Title: Gnpda1 Glucosamine-6-phosphate deaminase in Anopheles gambiae [Q5TNH5]

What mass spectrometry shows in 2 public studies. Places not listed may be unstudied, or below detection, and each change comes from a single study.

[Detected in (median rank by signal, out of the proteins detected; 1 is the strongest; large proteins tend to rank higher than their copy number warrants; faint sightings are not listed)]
- salivary gland: #1200 of 2600 (1 study)
- Ag55 cells (Anopheles gambiae with Autographa californica multiple nucleopolyhedrovirus): #930 of 1300 (1 study)
- salivary gland (Anopheles gambiae with Plasmodium berghei): #1600 of 3000 (1 study)